Homo sapiens UFD1, Ubiquitin recognition factor in ER-associated degradation protein 1 (entries 1 to 229 of 916)

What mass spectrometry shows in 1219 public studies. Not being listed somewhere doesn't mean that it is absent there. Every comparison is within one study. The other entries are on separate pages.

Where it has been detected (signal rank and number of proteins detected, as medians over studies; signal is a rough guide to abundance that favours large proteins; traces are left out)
- interventricular septum; rank 350 of 5400 (1 study)
- iPSC-derived endothelial cells; rank 420 of 6700 (1 study)
- HMC3 cells; rank 530 of 8100 (2 studies, 430 to 630)
- lung endothelial cells; rank 590 of 8500 (1 study)
- head and neck squamous cell carcinoma tumor; rank 680 of 9200 (1 study)
- cardiac endothelial cells; rank 660 of 8400 (1 study)
- EGI-1 cells; rank 550 of 5800 (1 study)
- blood outgrowth endothelial cells; rank 670 of 8300 (1 study)
- kidney endothelial cells; rank 700 of 8500 (1 study)
- liver endothelial cells; rank 710 of 8400 (1 study)
- iPSC-derived dopaminergic neurons; rank 720 of 8800 (1 study)
- LX-2 cells; rank 670 of 7300 (2 studies, 590 to 760)
- brain endothelial cells; rank 730 of 8500 (1 study)
- TIG-3 cells; rank 650 of 6700 (1 study)
- DU145 cells; rank 630 of 6200 (2 studies, 590 to 670)
- OPM-2 cells; rank 720 of 8100 (1 study)
- medulloblastoma tumor; rank 740 of 8300 (1 study)
- endothelial colony forming cells; rank 790 of 8300 (1 study)
- cultured adipocytes; rank 690 of 6000 (1 study)
- AC16 cells; rank 740 of 6500 (2 studies, 430 to 1100)
- H441 cells; rank 810 of 7600 (3 studies, 750 to 900)
- LPS141 cells; rank 780 of 6600 (1 study)
- Flp-In T-REx 293 cells; rank 880 of 8300 (1 study)
- LP-1 cells; rank 870 of 8100 (1 study)
- VL-17A cells; rank 760 of 6100 (1 study)
- trophectoderm-like cells; rank 910 of 8600 (1 study)
- DAOY cells; rank 760 of 5900 (2 studies, 540 to 970)
- glioma stem cells; rank 820 of 7000 (3 studies, 770 to 1900)
- fibroblasts (Homo sapiens with Human betaherpesvirus 5); rank 840 of 6900 (1 study)
- mammary epithelial and breast cancer cell lines; rank 670 of 4300 (1 study)
- Burkitt lymphoma tumor; rank 720 of 4900 (1 study)
- QBI-293 cells; rank 900 of 7000 (1 study)
- hESC-derived organoids; rank 920 of 7200 (1 study)
- SEM cells; rank 980 of 8100 (1 study)
- stratum corneum; rank 650 of 3500 (1 study)
- tonsil; rank 770 of 5000 (1 study)
- CaOV3 cells; rank 780 of 5000 (1 study)
- neural stem cells; rank 1000 of 8400 (2 studies, 850 to 1200)
- SKOV3-IP1 cells; rank 890 of 6300 (1 study)
- A375R cells; rank 840 of 5600 (1 study)
- MNT-1 cells; rank 870 of 5800 (2 studies, 850 to 890)
- UMRC-2 cells; rank 570 of 2400 (1 study)
- SaOS-2 cells; rank 860 of 5400 (2 studies, 660 to 1000)
- SK-OV-3 cells; rank 780 of 4400 (4 studies, 630 to 930)
- placenta barrier model; rank 1000 of 7000 (1 study)
- gingival fibroblasts (Homo sapiens with Human alphaherpesvirus 1); rank 870 of 5200 (1 study)
- peripheral blood mononuclear cells; rank 930 of 5900 (5 studies, 900 to 1600)
- articular chondrocytes; rank 1000 of 7200 (1 study)
- SK-MEL-239 cells; rank 830 of 4700 (1 study)
- EA.hy926 cells; rank 1100 of 7900 (2 studies, 820 to 1400)
- A2780 cells; rank 970 of 6100 (4 studies, 800 to 1600)
- SK-MEL-2 cells; rank 1000 of 6600 (1 study)
- HFFF2 cells (Homo sapiens with Human betaherpesvirus 5); rank 1000 of 6800 (1 study)
- intermediate monocytes; rank 800 of 4100 (1 study)
- JHOC-5 cells; rank 1000 of 6900 (2 studies, 780 to 1300)
- HT-29 cells; rank 1100 of 7100 (6 studies, 960 to 2400)
- lymphoma cell lines; rank 1200 of 9100 (1 study)
- anterior lens capsule; rank 950 of 5500 (1 study)
- KM12 cells; rank 950 of 5500 (2 studies, 740 to 1200)
- NCI-H2030 cells; rank 970 of 5600 (2 studies, 800 to 1100)
- cholangiocytes; rank 1100 of 7500 (1 study)
- skin organoid epidermis; rank 1100 of 7100 (1 study)
- CD8+ CAR-T cells; rank 1000 of 6400 (1 study)
- U251 cells; rank 970 of 5400 (3 studies, 920 to 1600)
- SCC61 cells; rank 760 of 3300 (1 study)
- SW480 cells; rank 1100 of 6700 (8 studies, middle half 960 to 1200)
- HUVEC; rank 1000 of 6000 (7 studies, 410 to 1600)
- HEK293A cells; rank 890 of 4400 (1 study)
- LS180 cells; rank 1400 of 11000 (1 study)
- A431 cells; rank 1100 of 6200 (4 studies, 820 to 1200)
- K029A cells; rank 1100 of 6600 (1 study)
- hCMEC/D3 cells; rank 1000 of 5500 (2 studies, 980 to 1100)
- A673 cells; rank 1100 of 5900 (2 studies, 760 to 1400)
- NCI-H23 cells; rank 1000 of 5400 (2 studies, 850 to 1200)
- stem cell-derived islets; rank 970 of 4700 (1 study)
- hTERT RPE-1 cells; rank 1200 of 7100 (3 studies, 1000 to 1600)
- medulloblastoma; rank 1200 of 7700 (2 studies, 710 to 1800)
- A-498 cells; rank 1000 of 5300 (2 studies, 970 to 1100)
- prostate cancer cells; rank 1200 of 7100 (3 studies, 980 to 3100)
- SK-N-SH cells (Homo sapiens with Severe acute respiratory syndrome coronavirus 2); rank 980 of 4600 (1 study)
- Flp-In 293 cells; rank 1300 of 7700 (1 study)
- NB1 cells; rank 1300 of 8300 (2 studies, 880 to 1800)
- A549 cells (Homo sapiens with Influenza A virus); rank 1200 of 7100 (4 studies, 1000 to 1400)
- fibroblasts (Homo sapiens with Murine respirovirus); rank 1200 of 7300 (1 study)
- OE19 cells; rank 830 of 3200 (1 study)
- HEK293 Flp-In cells; rank 1300 of 8400 (1 study)
- A549 cells (Homo sapiens with Simian adenovirus Y25 with Severe acute respiratory syndrome coronavirus 2); rank 1200 of 6400 (1 study)
- liver metastasis; rank 1200 of 7000 (1 study)
- NCI-H660 cells; rank 1400 of 9500 (1 study)
- pluripotent stem cells; rank 1100 of 5600 (1 study)
- Merkel cell carcinoma xenograft tumor (Homo sapiens with Mus musculus); rank 1500 of 11000 (1 study)
- T-ALL cells; rank 1300 of 7500 (1 study)
- SNU-387 cells; rank 1200 of 6300 (2 studies, 730 to 1600)
- umbilical vein endothelial cells; rank 1100 of 5600 (4 studies, 970 to 1200)
- HFFF-TERT fibroblasts (Homo sapiens with Human betaherpesvirus 5); rank 1200 of 7000 (2 studies, 950 to 1500)
- left ventricle; rank 1100 of 5000 (5 studies, 770 to 1700)
- 1321N1 cells; rank 1500 of 11000 (1 study)
- LN-229 cells; rank 670 of 2000 (2 studies, 510 to 820)
- brainstem; rank 950 of 4000 (1 study)
- Panc 10.05 cells; rank 1100 of 5500 (1 study)
- MM.1S cells; rank 1100 of 5600 (8 studies, middle half 960 to 2100)
- HMy2.C1R cells; rank 1300 of 7700 (1 study)
- A549 cells; rank 1200 of 6200 (29 studies, middle half 1000 to 1400)
- dermal microvascular endothelial cells; rank 1200 of 6700 (2 studies, 1100 to 1400)
- intrahepatic cholangiocarcinoma cell lines; rank 780 of 2700 (1 study)
- cardiac fibroblasts; rank 860 of 3200 (2 studies, 440 to 1300)
- heart left ventricle; rank 1000 of 4300 (4 studies, 780 to 1200)
- U2OS cells; rank 1100 of 5000 (19 studies, middle half 830 to 1300)
- BT-474 cells; rank 1200 of 5800 (4 studies, 780 to 1400)
- choroid plexus organoids; rank 1200 of 6300 (1 study)
- Panc-1 cells; rank 1200 of 5600 (8 studies, middle half 820 to 1400)
- HLE-B3 cells; rank 1100 of 4600 (1 study)
- LNCaP cells; rank 1200 of 6300 (5 studies, 1000 to 2400)
- BJ-5ta cells; rank 1300 of 6400 (1 study)
- HFF-1 cells (Homo sapiens with Human betaherpesvirus 5); rank 1100 of 5100 (1 study)
- MCF7 and T47D cells; rank 1400 of 7400 (1 study)
- SK-MEL-28 cells; rank 1300 of 7000 (2 studies, 940 to 1700)
- HCT116 cells; rank 1100 of 5100 (34 studies, middle half 910 to 1400)
- RD cells; rank 1400 of 7700 (2 studies, 1300 to 1500)
- SH-SY5Y cells; rank 1400 of 7500 (12 studies, middle half 1200 to 2300)
- ERα-CALUX cells; rank 1100 of 4700 (1 study)
- OKF6/TERT1 cells; rank 1000 of 4100 (1 study)
- CD4+CCR6+ T cells; rank 1100 of 5000 (1 study)
- OECM-1 cells; rank 1300 of 6700 (1 study)
- NCH82 cells; rank 830 of 2600 (1 study)
- intestinal organoid monolayers (Homo sapiens with microbial community); rank 1300 of 6300 (1 study)
- PNT1A cells; rank 1200 of 5300 (1 study)
- K562 cells; rank 1300 of 5900 (23 studies, middle half 1000 to 1400)
- HK-2 cells (Homo sapiens with Severe acute respiratory syndrome coronavirus 2); rank 1100 of 4300 (1 study)
- OV81.2 cells; rank 1400 of 7200 (1 study)
- neuroblastoma cells; rank 1000 of 3800 (1 study)
- testis; rank 1000 of 3900 (2 studies, 780 to 1300)
- NCI-H1568 cells; rank 1400 of 7200 (1 study)
- Calu-3 cells (Homo sapiens with Severe acute respiratory syndrome coronavirus 2); rank 1500 of 7400 (4 studies, 1300 to 2200)
- Hs 578T cells; rank 1300 of 5600 (2 studies, 910 to 1600)
- AGS cells; rank 1200 of 5300 (3 studies, 1100 to 1300)
- SNU-C5 cells (Homo sapiens with Escherichia coli); rank 1600 of 9100 (1 study)
- BT-549 cells; rank 1300 of 5900 (4 studies, 860 to 1800)
- HMEC-1 cells; rank 990 of 3300 (1 study)
- HEL cells; rank 1300 of 5500 (1 study)
- SK-N-BE(2) cells; rank 1400 of 6600 (2 studies, 1000 to 1800)
- aortic endothelial cells; rank 1300 of 6100 (2 studies, 700 to 2000)
- thoracic aorta; rank 1400 of 6800 (1 study)
- carotid artery; rank 800 of 2200 (1 study)
- T-REx-293 cells; rank 1500 of 7100 (2 studies, 1400 to 1500)
- lentoid bodies; rank 1600 of 8700 (1 study)
- BEAS-2B cells; rank 1200 of 5100 (2 studies, 880 to 1600)
- monocyte-derived macrophages; rank 1200 of 5000 (8 studies, middle half 1200 to 2000)
- Jurkat cells; rank 1300 of 5900 (18 studies, middle half 1100 to 1500)
- cerebral organoids; rank 1400 of 6500 (6 studies, 760 to 2400)
- RC-K8 cells; rank 1500 of 7800 (1 study)
- melanoma; rank 1500 of 7300 (3 studies, 500 to 2300)
- neural progenitor cells; rank 1500 of 7300 (3 studies, 1400 to 1500)
- iPSC-derived midbrain dopaminergic neurons; rank 1400 of 6800 (2 studies, 1300 to 1600)
- pheochromocytoma cells; rank 1100 of 3600 (1 study)
- SNU-C5 cells; rank 1600 of 8000 (1 study)
- HFFF2 cells; rank 1400 of 6700 (1 study)
- MelJuSo cells; rank 1300 of 5000 (2 studies, 1000 to 1500)
- primary hepatocytes; rank 1300 of 5400 (2 studies)
- skin tumor; rank 1400 of 6500 (1 study)
- coronary artery endothelial cells; rank 1200 of 4700 (3 studies, 840 to 2100)
- ARPE-19 cells; rank 1400 of 6600 (2 studies, 820 to 2100)
- NIH:OVCAR-3 cells; rank 1300 of 4900 (1 study)
- H1792 cells; rank 960 of 2900 (1 study)
- cultured cancer cells; rank 1600 of 8300 (1 study)
- MIA PaCa-2 cells; rank 1300 of 5200 (11 studies, middle half 1100 to 1600)
- A375 cells; rank 1400 of 6000 (13 studies, middle half 1300 to 1500)
- SeAx cells; rank 1100 of 3500 (1 study)
- A431/CCKBR cells; rank 1100 of 3500 (1 study)
- HCCLM3 cells; rank 1400 of 5800 (1 study)
- T47D cells; rank 1200 of 4300 (8 studies, middle half 1000 to 1400)
- A549 cells (Homo sapiens with Severe acute respiratory syndrome coronavirus 2); rank 1200 of 4100 (4 studies, 990 to 1800)
- Huh7 cells (Homo sapiens with MERS coronavirus); rank 1500 of 6900 (1 study)
- iPSC-derived retinal pigment epithelium; rank 1600 of 7600 (1 study)
- HCC1937 cells; rank 1200 of 4100 (1 study)
- HFFF-TERT fibroblasts (Homo sapiens with human cytomegalovirus); rank 1400 of 5800 (1 study)
- pericytes; rank 1500 of 6500 (1 study)
- NCI-H1975 cells; rank 1300 of 5500 (2 studies, 1300 to 1400)
- Huh7 cells; rank 1500 of 7200 (11 studies, middle half 1300 to 1700)
- HepG2 cells; rank 1500 of 6400 (18 studies, middle half 1200 to 2000)
- CD4+ T cells; rank 1300 of 5200 (4 studies, 1100 to 1600)
- brain microvascular endothelial cells; rank 1300 of 4900 (5 studies, 1100 to 1600)
- diffuse intrinsic pontine glioma cells; rank 940 of 2600 (1 study)
- iPS cells; rank 1600 of 7100 (2 studies, 1100 to 2000)
- ES-2 cells; rank 1300 of 4800 (1 study)
- dermal fibroblasts; rank 1400 of 5700 (9 studies, middle half 910 to 1400)
- dermal lymphatic endothelial cells; rank 1300 of 4600 (1 study)
- fibroblasts (Homo sapiens with human cytomegalovirus); rank 1500 of 6600 (1 study)
- IMR-90 cells; rank 1600 of 7500 (1 study)
- EBC-1 cells; rank 1600 of 7100 (1 study)
- HFF-1 cells; rank 1300 of 4700 (4 studies, 1100 to 1700)
- skeletal muscle; rank 990 of 2800 (10 studies, middle half 650 to 1300)
- T24 cells; rank 1400 of 5700 (3 studies, 1000 to 1400)
- MOLT-4 cells; rank 1400 of 5600 (2 studies)
- KM12C cells; rank 1500 of 6800 (1 study)
- MRC-5 cells; rank 1300 of 4700 (2 studies, 840 to 1700)
- Kasumi-1 cells; rank 1300 of 4500 (3 studies, 860 to 2100)
- platelets; rank 1100 of 3500 (5 studies, 700 to 1300)
- NT2 cells; rank 1500 of 6100 (2 studies)
- MEL202 R625G-DEG cells; rank 1700 of 7900 (1 study)
- WI-38 cells; rank 950 of 2500 (1 study)
- PC-3 cells; rank 1400 of 5800 (8 studies, middle half 1200 to 1600)
- SK-MEL-147 cells; rank 1700 of 8000 (1 study)
- BT-20 cells; rank 1500 of 6000 (2 studies, 1200 to 1700)
- prostate cancer organoids; rank 1600 of 7100 (1 study)
- adrenal gland; rank 1500 of 6300 (3 studies, 1500 to 1700)
- MCF-7 cells; rank 1300 of 4700 (29 studies, middle half 980 to 1400)
- neurons; rank 1400 of 5800 (1 study)
- pancreatic tumor; rank 1700 of 8200 (2 studies, 1500 to 1900)
- U-87 MG cells; rank 1400 of 5200 (4 studies, 560 to 1800)
- BLM cells; rank 1700 of 7700 (1 study)
- HPAC cells; rank 1200 of 4300 (2 studies, 960 to 1500)
- induced pluripotent stem cells; rank 1600 of 7300 (17 studies, middle half 1300 to 1900)
- SW48 cells; rank 1100 of 3400 (1 study)
- cancer-associated fibroblasts; rank 1600 of 6700 (2 studies, 1300 to 1800)
- colon cancer cells; rank 1500 of 6100 (1 study)
- AC16 cells (Homo sapiens with Severe acute respiratory syndrome coronavirus 2); rank 1300 of 4400 (1 study)
- lung microvascular endothelial cells; rank 1300 of 4600 (1 study)
- SUM159PT cells; rank 1400 of 5600 (6 studies, 740 to 1900)
- iPSC-derived neurons; rank 1600 of 6800 (6 studies, 1200 to 2700)
- MAST109 cells; rank 1800 of 8700 (1 study)
- ACHN cells; rank 1100 of 3400 (1 study)
- cartilage chondrocytes; rank 1100 of 3100 (1 study)
- induced neurons; rank 1500 of 5900 (5 studies, 1300 to 2500)
- RKO cells; rank 1400 of 5200 (9 studies, middle half 1200 to 1800)
- telencephalic organoids; rank 1500 of 5900 (1 study)
- double-positive cells; rank 1500 of 5800 (1 study)
- meibomian gland carcinoma cells; rank 1200 of 3800 (1 study)
- MDA-MB-468 cells; rank 1500 of 5600 (5 studies, 1300 to 1900)